== PF3D7_1010200 – DNA2/NAM7 helicase, putative, Plasmodium falciparum ==

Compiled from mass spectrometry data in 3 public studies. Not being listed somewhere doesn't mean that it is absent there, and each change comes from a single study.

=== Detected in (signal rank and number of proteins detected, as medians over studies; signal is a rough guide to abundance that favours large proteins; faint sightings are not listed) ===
• cultured cells [rank 2000 of 3800 (2 studies, 1700 to 2300)]
• gametocytes [rank 2500 of 4300 (1 study)]
• asexual blood stage (Plasmodium falciparum with Homo sapiens) [rank 3100 of 5900 (1 study)]

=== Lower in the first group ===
• GID2 knockout vs wild type, in Plasmodium falciparum parasites in cultured human red blood cells, whole cell lysate: 1.6-fold (n=5)